yjbJ (UPF0337 protein YjbJ), Escherichia coli [P68206]

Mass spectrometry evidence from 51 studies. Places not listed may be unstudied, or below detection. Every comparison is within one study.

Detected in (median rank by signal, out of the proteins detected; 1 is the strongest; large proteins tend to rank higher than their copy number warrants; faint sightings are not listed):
cultured cells (Escherichia coli with Escherichia phage hildybeyeler) | rank 41 of 2400 (1 study)
biofilm | rank 230 of 2100 (2 studies, 72 to 380)
biofilm (Proteus mirabilis with Escherichia coli with Enterococcus faecalis) | rank 430 of 5700 (1 study)
biofilm (Proteus mirabilis with Escherichia coli) | rank 450 of 5300 (1 study)
cultured cells | rank 380 of 1900 (44 studies, middle half 190 to 820)
cultured cells (Escherichia coli with Eggerthella lenta) | rank 450 of 1300 (1 study)
cultured cells (Escherichia coli with Piromyces finnis) | rank 580 of 1600 (1 study)
adhered cells | rank 500 of 1000 (1 study)
cultured cells (Escherichia coli with Escherichia virus T7) | rank 870 of 2700 (1 study)

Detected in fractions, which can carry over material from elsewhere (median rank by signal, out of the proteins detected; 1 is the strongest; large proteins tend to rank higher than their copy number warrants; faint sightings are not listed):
cultured cells, Tris-soluble fraction | rank 85 of 830 (1 study)
cultured cells, extracellular vesicles | rank 170 of 750 (1 study)

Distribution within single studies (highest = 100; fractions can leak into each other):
fractions of cultured cells: Tris-soluble fraction 100

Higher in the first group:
pta mutant vs wild type — Escherichia coli cells — 2.5× (n=3)
editing-deficient IleRS vs wild-type IleRS, both with clpB deletion and norvaline added — Escherichia coli K-12 cells — 2× (n=4)
valine added vs no addition, editing-deficient IleRS with clpB deletion — Escherichia coli K-12 cells — 1.9× (n=4)
norvaline added vs no addition, editing-deficient IleRS with clpB deletion — Escherichia coli K-12 cells — 4.4× (n=4)
valine added vs no addition, editing-deficient IleRS — Escherichia coli K-12 cells — 2.1× (n=4)
norvaline added vs no addition, editing-deficient IleRS — Escherichia coli K-12 cells — 3.8× (n=4)
early stationary phase vs exponential phase — Escherichia coli K-12 DH5α cells grown in M9LB medium — 1.6× (n=3)
early stationary phase vs exponential phase — OOPS interphase (protein-RNA adducts) from UV-cross-linked Escherichia coli K-12 DH5α cells grown in M9LB medium — 2.2× (n=3)
lon E240K suppressor vs rnpA49 parent, both at 30 C — Escherichia coli K-12 MG1655 cultures — 2.9× (n=2)
lon E240K suppressor vs rnpA49 parent, both at 40 C — Escherichia coli K-12 MG1655 cultures — 2.3× (n=2)
K4M* strain vs K4e parental strain — engineered formatotrophic Escherichia coli K4 strains — 1.8× (n=3)
glucose plus casamino acids vs glucose only, wild type — Escherichia coli BW25113 cells grown in M9 minimal medium — 2.5× (n=3)
glucose plus casamino acids vs glucose only, argR deletion — Escherichia coli BW25113 cells grown in M9 minimal medium — 4× (n=3)
tolC ybjP double deletion vs wild type, exponential phase — Escherichia coli BW25113 cells grown in Mueller Hinton broth, exponential phase — 2.3× (n=3)
tolC ybjP double deletion vs wild type, stationary phase — Escherichia coli BW25113 cells grown in Mueller Hinton broth, stationary phase — 2.2× (n=3)

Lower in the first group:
CP4-57 prophage deletion vs wild type, mid-log in LB — Escherichia coli BW25113 cultures — 1.6× (n=3)
ssrA deletion vs wild type, mid-log in LB — Escherichia coli BW25113 cultures — 1.8× (n=3)
combined ettA, uup, yheS and ybiT deletion vs wild type — Escherichia coli BW25113 total proteome — 2× (n=2)
aerobic vs anaerobic growth, wild type — Escherichia coli K-12 MG1655 cells grown in MOPS glucose minimal medium — 3.9× (n=3)
90 min outgrowth vs stationary phase (0 min) — Escherichia coli K-12 cells growing in LB — 5.4× (n=2)
relA spoT double mutant vs wild type — Escherichia coli MG1655 cultures grown to mid-log phase — 2.6× (n=3)
hfq deletion vs wild type — Escherichia coli K-12 MG1655 cells grown in Gutnick minimal medium and nitrogen-starved for 24 h — 4.3× (n=3)
5x rnpA49 amplification vs rnpA49 parent, both at 40 C — Escherichia coli K-12 MG1655 cultures — 1.4× (n=2)
tusA deletion vs wild type — Escherichia coli BW25113 cells grown anaerobically in LB with nitrate — 4.8× (n=3)
mnmA deletion vs wild type — Escherichia coli BW25113 cells grown anaerobically in LB with nitrate — 2.5× (n=3)
0.95 mM glyphosate from start (chronic) vs vehicle control — Escherichia coli K-12 MG1655 cultures in minimal medium — 9.6× (n=3)
evolved K4Me1 vs K4e parental strain, during mevalonate production — engineered formatotrophic Escherichia coli K4 strains carrying the mevalonate pathway plasmid — 3.5× (n=4)
evolved K4Me2 vs K4e parental strain, during mevalonate production — engineered formatotrophic Escherichia coli K4 strains carrying the mevalonate pathway plasmid — 17× (n=4)

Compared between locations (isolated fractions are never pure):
Tris/Triton X-100-soluble fraction vs Tris-soluble fraction — Escherichia coli K-12 MG1655 cells grown in LB to early stationary phase — quantified only in Tris-soluble (n=3)
outer membrane vesicles vs parent whole bacteria — Escherichia coli cultured cells — 3.8× higher (n=3)